Title: Chlorocebus sabaeus PRKACA (Protein kinase cAMP-activated catalytic subunit alpha) [A0A0D9R215]

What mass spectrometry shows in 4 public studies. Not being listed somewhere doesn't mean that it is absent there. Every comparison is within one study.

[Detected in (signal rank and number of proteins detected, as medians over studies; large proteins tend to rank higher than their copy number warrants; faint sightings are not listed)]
COS-7 cells [no. 1900 of 7900 (1 study)]
Vero E6 cells [no. 1800 of 5100 (2 studies, 770 to 2800)]
Vero E6 cells (Chlorocebus sabaeus with Severe acute respiratory syndrome coronavirus 2) [no. 2500 of 4400 (3 studies, 520 to 2900)]